PA1222, Membrane-bound lytic murein transglycosylase A in Pseudomonas aeruginosa [Q9I4B6]

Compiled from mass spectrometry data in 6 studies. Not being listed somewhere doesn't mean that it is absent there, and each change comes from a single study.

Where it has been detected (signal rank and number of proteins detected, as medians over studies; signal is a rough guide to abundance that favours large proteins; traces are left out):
• cultured cells — rank 1600 of 3500 (6 studies, 640 to 2200)
• cultured cells (Pseudomonas aeruginosa with Pseudomonas phage phiKZ) — rank 1700 of 3300 (1 study)

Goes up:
• carbenicillin (4 h) vs untreated 4 h control — Pseudomonas aeruginosa clinical isolate LESB58 grown in cation-adjusted Mueller-Hinton broth — 2.2× (n=4)